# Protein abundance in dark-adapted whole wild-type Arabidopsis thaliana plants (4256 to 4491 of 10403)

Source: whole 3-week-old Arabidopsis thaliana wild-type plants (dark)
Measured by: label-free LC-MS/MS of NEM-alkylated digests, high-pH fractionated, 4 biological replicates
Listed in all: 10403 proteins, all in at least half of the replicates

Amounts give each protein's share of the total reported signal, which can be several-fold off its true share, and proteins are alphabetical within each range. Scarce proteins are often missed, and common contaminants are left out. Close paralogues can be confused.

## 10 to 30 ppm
Peroxisomal OPC-8:0-CoA ligase 1 (4CLL5) [Q84P21]; Protein ACTIVITY OF BC1 COMPLEX KINASE 1, chloroplastic (ABC1K1) [Q8RWG1]; Protein ABCI7, chloroplastic (ABCI7) [Q9LQK7]; Calcium-transporting ATPase 4, plasma membrane-type (ACA4) [O22218]; AT-hook motif nuclear-localized protein 13 (AHL13) [Q940I0]; Protein AIG2 C (AIG2C) [Q9MBH1]; Actin-interacting protein 1-2 (AIP1-2) [Q9LV35]; PHD finger protein ALFIN-LIKE 2 (AL2) [Q9SRM4]; Aminoaldehyde dehydrogenase ALDH10A9, peroxisomal (ALDH10A9) [Q9STS1]; Aldehyde dehydrogenase family 3 member F1 (ALDH3F1) [Q70E96]; Aldehyde dehydrogenase family 7 member B4 (ALDH7B4) [Q9SYG7]; Acyl-acyl carrier protein thioesterase ATL3, chloroplastic (ALT3) [Q8W583]; Allene oxide cyclase 1, chloroplastic (AOC1) [Q9LS03]; DNA-(apurinic or apyrimidinic site) endonuclease (APE1L) [Q5XF07]; Aspartyl protease family protein 1 (APF1) [Q8VYV9]; Pumilio homolog 24 (APUM24) [Q9LRZ3]; F20D23.9 protein (ARABIDOPSIS) [Q9SHI0]; Protein ABA AND ROS SENSITIVE 1 (ARS1) [Q9M8S7]; Pentatricopeptide repeat-containing protein At1g02150 (At1g02150) [Q8LPS6]; Pentatricopeptide repeat-containing protein At1g19525 (At1g19525) [Q940Z1]; RNA-binding (RRM/RBD/RNP motifs) family protein (AT1G22330) [Q9LME7].
Alcohol dehydrogenase-like 1 (At1g22430) [Q9SK86]; Putative methyltransferase At1g22800, mitochondrial (At1g22800) [O80543]; At1g24268 (At1g24267) [Q8GYC5]; Zinc-binding dehydrogenase family protein (At1g26320) [F4IE59]; G-type lectin S-receptor-like serine/threonine-protein kinase At1g34300 (At1g34300) [Q9XID3]; At1g43860 (At1g43860) [Q9MAR2]; Nucleolar GTP-binding protein 1 (At1g50920) [Q9C6I8]; Pyridoxamine 5'-phosphate oxidase family protein (At1g51560) [Q9C8K8]; GMP synthase (glutamine-hydrolyzing) (At1g63660) [Q9CAD1]; Appr-1-p processing enzyme family protein (AT1G69340) [Q94JV1]; MYB transcription factor (At1g72740) [F4IEY3]; Ankyrin repeat protein (At1g73350) [A8MS11]; Protein kinase superfamily protein (At1g73450) [F4HQ87]; Thioredoxin superfamily protein (At1g76020) [A0A1P8AMI0]; Prolyl endopeptidase (At1g76140) [F4I2A0]; Lung seven transmembrane receptor family protein (At2g01070) [F4IM73]; Pyridoxamine 5'-phosphate oxidase family protein (At2g04690) [F4IFA9]; Phox domain-containing protein (At2g15900) [F4IJE1]; Cyclin delta-3 (At2g23370) [A0A1P8AZA0]; Tropinone reductase homolog At2g29340 (At2g29340) [F4IKM1]; E6-like protein (At2g33850) [P93019].
Mal d 1-associated protein (At2g35900) [Q9SJ60]; Uncharacterized conserved protein (UCP030365) (At2g40630) [A0A1P8B234]; At2g47010/F14M4.16 (At2g47010) [Q944A3]; Threonylcarbamoyl-AMP synthase (At3g01920) [A0A1I9LM38]; Protein YIP (At3g05280) [Q8GWB3]; Germin-like protein subfamily 1 member 7 (At3g05950) [Q9SFF9]; Ribosomal protein L12/ ATP-dependent Clp protease adaptor protein ClpS family protein (AT3G06040) [Q9M7T1]; Heme-binding-like protein At3g10130, chloroplastic (At3g10130) [Q9SR77]; At3g15110 (At3g15110) [Q2HIU0]; ARM repeat superfamily protein (AT3G15180) [Q84M90]; 3-hydroxyacyl-CoA dehydrogenase family protein (At3g15290) [Q9LDF5]; Expressed protein (At3g15610) [Q9LW17]; DNA-directed RNA polymerase subunit beta (At3g16200) [Q9LU25]; At3g16220 (At3g16220) [Q6NKQ6]; Glutathione reductase, cytosolic (At3g24170) [P48641]; Sucrase/ferredoxin-like family protein (At3g27570) [F4IWK4]; Cysteine proteinases superfamily protein (At3g45310) [F4J5J9]; Histidine--tRNA ligase, chloroplastic/mitochondrial (At3g46100) [O82413]; Probable Ufm1-specific protease (At3g48380) [Q9STL8]; SWAP (Suppressor-of-White-APricot)/surp domain-containing protein / D111/G-patch domain-containing protein (At3g52120) [A0A1I9LRK1]; Ypt/Rab-GAP domain of gyp1p superfamily protein (At3g55020) [F4JF82].
Sodium Bile acid symporter family (At3g56160) [A0A1I9LPI7]; At4g04614 (At4g04614) [Q1G3K2]; At4g10100 (At4g10110) [Q8GW25]; At4g10470 (At4g10470) [Q944H1]; Binding / calmodulin binding protein (At4g21820) [A0A1P8B7Z7]; Nucleoside diphosphate kinase (At4g23895) [F4JPD8]; Copia-like retroelement pol polyprotein (At4g26210) [Q9STR3]; Small ribosomal subunit protein mS47 (At4g31810) [Q8RXN4]; Probable clathrin assembly protein At4g32285 (At4g32285) [Q8S9J8]; Myosin heavy chain-related protein (At4g40020) [Q9SMQ3]; Putative ion channel POLLUX-like 1 (At5g02940) [Q8VZM7]; Iron-sulfur assembly protein IscA-like 2, mitochondrial (At5g03905) [Q8LCY2]; proline--tRNA ligase (At5g10880) [Q9LEV2]; Coiled-coil protein (At5g11500) [F4JXW2]; Small ribosomal subunit protein mS81 (rPPR8) (At5g15980) [Q8LPF1]; Disease resistance protein (TIR-NBS-LRR class) family (At5g18350) [F4JWL7]; Zinc finger C-x8-C-x5-C-x3-H type family protein (At5g18550) [A0A1P8BAN4]; Probable RNA 3'-terminal phosphate cyclase-like protein (At5g22100) [Q9C578]; At5g22100 (At5g22120) [Q9C576]; Ubiquitin-like superfamily protein (At5g25270) [F4JWQ4]; Signal peptidase complex subunit 3B (At5g27430) [Q53YF3].
Tetratricopeptide repeat (TPR)-like superfamily protein (At5g37590) [F4K786]; BTB/POZ domain-containing protein At5g48800 (At5g48800) [Q9FKB6]; FAD/NAD(P)-binding oxidoreductase family protein (At5g49555) [F4K658]; Oxidoreductase/transition metal ion-binding protein (At5g52410) [A0A1R7T3E3]; WEB family protein At5g55860 (At5g55860) [Q9LVQ4]; Probable quinone oxidoreductase (At5g61510) [A1L4Y4]; At3g24315 (ATSEC20) [Q1LYX4]; Splicing factor U2af large subunit (ATU2AF65A) [F4JQG2]; BAG family molecular chaperone regulator 4 (BAG4) [Q8RX71]; Beige/BEACH and WD40 domain-containing protein (BCHA2) [A0A1P8B7J3]; Protein BLISTER (BLI) [Q9LIQ9]; Ribosome biogenesis protein BRX1 homolog 2 (BRIX1-2) [Q9C928]; ATP-dependent helicase BRM (BRM) [Q6EVK6]; Protein CASP (CASP) [Q9LS42]; Endoglucanase 8 (CEL1) [Q9CAC1]; Cellulose synthase A catalytic subunit 1 [UDP-forming] (CESA1) [O48946]; Class V chitinase (ChiC) [O81862]; Polyadenylate-binding protein-interacting protein 3 (CID3) [Q8L793]; Cytokinin dehydrogenase 4 (CKX4) [Q9FUJ2]; Probable calcium-binding protein CML26 (CML26) [Q9C9U8]; Conserved oligomeric Golgi complex subunit 5 (COG5) [Q9C9V9].
30-kDa cleavage and polyadenylation specificity factor 30 (CPSF30) [A9LNK9]; Protein CROWDED NUCLEI 3 (CRWN3) [Q9CA42]; Superoxide dismutase [Cu-Zn] 3 (CSD3) [Q9FK60]; Carotene epsilon-monooxygenase, chloroplastic (CYP97C1) [Q6TBX7]; Mannose-1-phosphate guanylyltransferase 1 (CYT1) [O22287]; Protease Do-like 2, chloroplastic (DEGP2) [O82261]; DAR GTPase 3, chloroplastic (DGP3) [Q8H1F6]; DJ-1 protein homolog F (DJ1F) [Q9M1G8]; Developmentally-regulated G-protein 3 (DRG3) [Q9SVA6]; Evolutionarily conserved C-terminal region 7 (ECT7) [F4HWS5]; Glycine--tRNA ligase, chloroplastic/mitochondrial 2 (EDD1) [Q8L785]; EH domain-containing protein 1 (EHD1) [Q94CF0]; Embryo defective 1273 (EMB1273) [A0A1P8AVI5]; Pentatricopeptide repeat-containing protein At3g49240, mitochondrial (EMB1796) [Q9M3A8]; NHL domain-containing protein (emb1974) [F4JD91]; GTP-binding protein At2g22870 (EMB2001) [O81004]; Threonine--tRNA ligase, chloroplastic/mitochondrial 2 (EMB2761) [F4IFC5]; DNA primase, large subunit family (EMB2813) [F4HRU7]; Enolase 1, chloroplastic (ENO1) [Q9C9C4]; Late embryogenesis abundant (LEA) hydroxyproline-rich glycoprotein family (F22O6_150) [Q9SVC8]; Omega-6 fatty acid desaturase, chloroplastic (FAD6) [P46312].
Mitochondrial fission 1 protein B (FIS1B) [Q94CK3]; ATP-dependent zinc metalloprotease FTSH 9, chloroplastic (FTSH9) [Q9FIM2]; Probable inactive ATP-dependent zinc metalloprotease FTSHI 4, chloroplastic (FTSHI4) [F4KF14]; Guanosine nucleotide diphosphate dissociation inhibitor 1 (GDI1) [Q96254]; ATPase GET3D, chloroplastic (GET3D) [Q6DYE4]; Chaperone protein dnaJ GFA2, mitochondrial (GFA2) [Q8GWW8]; Golgi SNAP receptor complex member 1-1 (GOS11) [Q9LMP7]; Glutathione S-transferase U18 (GSTU18) [Q9FUS9]; Beta-hexosaminidase 1 (HEXO1) [A7WM73]; Heavy metal-associated isoprenylated plant protein 5 (HIPP05) [Q9SJL2]; Hypersensitive-induced response protein 1 (HIR1) [Q9FM19]; Probable thiol methyltransferase 2 (HOL3) [Q6AWU6]; Hexokinase-2 (HXK2) [P93834]; Inositol-tetrakisphosphate 1-kinase 1 (ITPK1) [Q9SBA5]; SNARE-interacting protein KEULE (KEU) [Q9C5X3]; SNF1-related protein kinase regulatory subunit beta-1 (KINB1) [Q84VQ1]; ATP-dependent DNA helicase 2 subunit KU80 (KU80) [Q9FQ09]; Homeodomain-like superfamily protein (LHY) [F4HQG9]; 1-acyl-sn-glycerol-3-phosphate acyltransferase LPAT1, chloroplastic (LPAT1) [Q8GXU8]; Multicopper oxidase LPR2 (LPR2) [Q949X9]; AT5g17440/K3M16_10 (LUC7B) [Q940U9].
Putative endonuclease or glycosyl hydrolase with C2H2-type zinc finger domain-containing protein (MAF19.19) [A0A1P8BCI2]; Membrane-associated progesterone-binding protein 4 (MAPR4) [Q2HIW2]; Pentatricopeptide repeat-containing protein At3g53700, chloroplastic (MEE40) [Q9LFF1]; Methylesterase 3 (MES3) [O80477]; Mitochondrial Rho GTPase 2 (MIRO2) [F4J0W4]; Mitogen-activated protein kinase kinase 2 (MKK2) [Q9S7U9]; 3'-5'-exoribonuclease family protein (MLP3.20) [Q9FPI0]; Eukaryotic aspartyl protease family protein (MMG4.12) [F4K4L3]; Cinnamoyl-CoA reductase-like protein (MQJ2.6) [Q9FGH3]; Transmembrane protein (MQN23.20) [Q9FJP0]; At5g44000 (MRH10.11) [Q1H5B1]; GTP binding protein-like (MTI20.22) [Q9FJM0]; Membrane-anchored ubiquitin-fold protein 4 (MUB4) [Q9LSD8]; Disease resistance protein (TIR-NBS-LRR class) family (MUF8.3) [Q9LSX5]; DNA repair REX1-B protein (MUG13.24) [Q1PE01]; Transducin/WD40 repeat-like superfamily protein (MXC17.10) [F4KIH8]; Nicotinate phosphoribosyltransferase (NAPRT2) [A0A1P8AXW4]; Protein NEDD1 (NEDD1) [B3H5K9]; Protein NETWORKED 1D (NET1D) [F4HZB5]; Nuclear transcription factor Y subunit B-2 (NFYB2) [Q9FGJ3]; Mediator of RNA polymerase II transcription subunit 15a-like protein (NRB4) [A0A1P8AQ03].
DNA-directed RNA polymerases II, IV and V subunit 10 (NRPB10) [Q8LFJ6]; Nudix hydrolase 20, chloroplastic (NUDT20) [Q8VXZ0]; Dolichyl-diphosphooligosaccharide--protein glycosyltransferase subunit 1B (OST1B) [Q9ZUA0]; Phenylalanine ammonia-lyase 1 (PAL1) [P35510]; Protein unc-13 homolog (PATROL1) [Q8RX56]; Methionyl-tRNA formyltransferase (pde194) [Q9C712]; Peroxidase 66 (PER66) [Q9LT91]; Pyrophosphate--fructose 6-phosphate 1-phosphotransferase subunit beta 2 (PFP-BETA2) [F4JGR5]; Phototropin-2 (PHOT2) [P93025]; Aquaporin PIP2-2 (PIP2-2) [P43287]; Polyribonucleotide nucleotidyltransferase 1, chloroplastic (PNP1) [Q8GZQ3]; Phragmoplast orienting kinesin 1 (POK1) [A0A1I9LN37]; Serine/threonine-protein phosphatase 5 (PP5) [A0A1P8AY87]; Ribose-phosphate pyrophosphokinase 4 (PRS4) [Q680A5]; 15-cis-phytoene synthase (PSY) [F4KGX7]; At1g80480 (PTAC17) [Q9M8L6]; Polypyrimidine tract-binding protein 3 (PTB3) [A8MR27]; U-box domain-containing protein 11 (PUB11) [Q8GUG9]; Transcription factor Pur-alpha 1 (PURA1) [Q9SKZ1]; Vesicle-associated protein 2-2 (PVA22) [B9DHD7]; Ras-related protein RABA2a (RABA2A) [O04486].
Ras-related protein RABB1b (RABB1B) [Q38922]; Ras-related protein RABC1 (RABC1) [O23657]; Chaperonin-like RBCX protein 1, chloroplastic (RBCX1) [Q94AU9]; Probable cysteine protease RDL2 (RDL2) [Q9LT77]; Protein RDM1 (RDM1) [Q9LUJ3]; RNA-directed DNA methylation 4 (RDM4) [Q8GYP3]; B3 domain-containing protein REM19 (REM19) [Q9XIB5]; Remorin 4.2 (REM4.2) [P93758]; DEAD-box ATP-dependent RNA helicase 14 (RH14) [Q8H136]; DEAD-box ATP-dependent RNA helicase 20 (RH20) [Q9C718]; Replication protein A 70 kDa DNA-binding subunit B (RPA1B) [Q9SD82]; Large ribosomal subunit protein eL20w (RPL18AD) [Q8L7K0]; Protein S40-7 (S40-7) [Q9LKA1]; Style cell-cycle inhibitor 1 (SCI1) [Q8GWY0]; Protein transport protein SEC16B homolog (SEC16B) [Q9FGK8]; Exocyst complex component SEC3A (SEC3A) [Q9SX85]; Probable arabinose 5-phosphate isomerase (SETH3) [Q9M1T1]; SH3 domain-containing protein 2 (SH3P2) [Q8VWF1]; Glycosyltransferase family 29 (Sialyltransferase) family protein (SIA2) [F4JF56]; Sirohydrochlorin ferrochelatase B (SIRB) [A0A1P8AWW0]; Suppressor of mec-8 and unc-52 protein homolog 2 (SMU2) [O48713].
Sucrose nonfermenting 4-like protein (SNF4) [Q944A6]; Cytosolic sulfotransferase 11 (SOT11) [Q8RV79]; Guanine nucleotide exchange factor SPIKE 1 (SPK1) [Q8SAB7]; Protein STRUBBELIG-RECEPTOR FAMILY 6 (SRF6) [Q9C8M9]; Starch synthase 2, chloroplastic/amyloplastic (SS2) [Q9MAC8]; Transcription factor STKL1 (STKL1) [Q8LG05]; AT1G78460 protein (T30F21.20) [Q9SYN5]; Pectin methylesterase inhibitor 1 (T4C9.230) [Q9STH2]; Transcription initiation factor TFIID subunit 15 (TAF15) [Q9AST1]; Transcription initiation factor TFIID subunit 4b (TAF4B) [F4K4L7]; Protein trichome birefringence-like 25 (TBL25) [Q84JH9]; Protein THALLO (THAL) [Q8L3P4]; Mitochondrial import inner membrane translocase subunit TIM22-3 (TIM22-3) [Q6NKU9]; Mitochondrial import inner membrane translocase subunit TIM9 (TIM9) [Q9XGX9]; Tetratricopeptide repeat (TPR)-like superfamily protein (TPR5) [F4I546]; Tetratricopeptide repeat (TPR)-like superfamily protein (TRAPPC12) [O65669]; tRNA (guanine(46)-N(7))-methyltransferase (TRM8B) [Q8L8R4]; Ribonuclease TUDOR 2 (TSN2) [Q9FLT0]; Arogenate dehydrogenase 2, chloroplastic (TYRAAT2) [Q9LMR3]; Ubiquitin carboxyl-terminal hydrolase 24 (UBP24) [Q9FPS3]; UDP-glycosyltransferase 76C2 (UGT76C2) [Q9FIA0].
Vacuolar protein-sorting-associated protein 37 homolog 1 (VPS37-1) [Q9SCP9]; Vacuolar protein sorting-associated protein 54, chloroplastic (VPS54) [F4JT76]; Wall-associated receptor kinase 1 (WAK1) [Q39191]; LIM domain-containing protein WLIM2a (WLIN2A) [O04193]; Zinc-finger homeodomain protein 4 (ZHD4) [Q9M9S0].